== Trypanosoma cruzi C4B63_51g174 Flagellar radial spoke protein 4/6 ==

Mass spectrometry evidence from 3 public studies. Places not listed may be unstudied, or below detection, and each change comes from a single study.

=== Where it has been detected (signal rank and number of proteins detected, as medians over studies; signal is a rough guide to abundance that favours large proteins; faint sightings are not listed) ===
trypomastigotes  #790 of 2300 (1 study)
cultured cells (Trypanosoma cruzi with Rattus norvegicus)  #940 of 3100 (1 study)
cultured cells  #950 of 3200 (1 study)

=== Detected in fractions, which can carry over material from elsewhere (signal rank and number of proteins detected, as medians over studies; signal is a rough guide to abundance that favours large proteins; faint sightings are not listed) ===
cultured cells, soluble fraction  #330 of 2000 (1 study)

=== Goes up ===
metacyclic trypomastigotes vs epimastigotes — Trypanosoma cruzi Sylvio X10 metacyclic trypomastigotes purified from culture vs Trypanosoma cruzi Sylvio X10 epimastigotes from axenic culture — 2.9x (n=4)
cell-derived trypomastigotes vs epimastigotes — Trypanosoma cruzi Sylvio X10 cell culture-derived trypomastigotes from infected H9-C2 cardiomyocyte cultures vs Trypanosoma cruzi Sylvio X10 epimastigotes from axenic culture — 2.3x (n=4)